**Canis lupus APRT Adenine phosphoribosyltransferase**

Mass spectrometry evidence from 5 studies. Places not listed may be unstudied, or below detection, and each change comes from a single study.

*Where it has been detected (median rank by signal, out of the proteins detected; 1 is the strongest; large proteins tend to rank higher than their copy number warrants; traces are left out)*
mammary tumor | no. 460 of 2000 (1 study)
endothelial colony-forming cells | no. 2600 of 7200 (1 study)

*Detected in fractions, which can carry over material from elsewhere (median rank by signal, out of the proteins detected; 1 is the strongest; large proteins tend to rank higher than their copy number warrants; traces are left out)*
jejunum, mucus | no. 530 of 3500 (1 study)
proximal colon, mucus | no. 580 of 3200 (1 study)
duodenum, mucus | no. 600 of 3300 (1 study)
cecum, mucus | no. 600 of 2700 (1 study)
ileum, mucus | no. 680 of 3100 (1 study)
dog uterine stromal cells, extracellular vesicles | no. 580 of 2200 (1 study)
distal colon, mucus | no. 840 of 3600 (1 study)

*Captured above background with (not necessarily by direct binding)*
streptavidin pull-downs of APEX2 proximity-labelled proteins from MDCK-II cells | Pals1-APEX2-EGFP with H2O2 (0 min) vs no-peroxide control | 20× (n=3)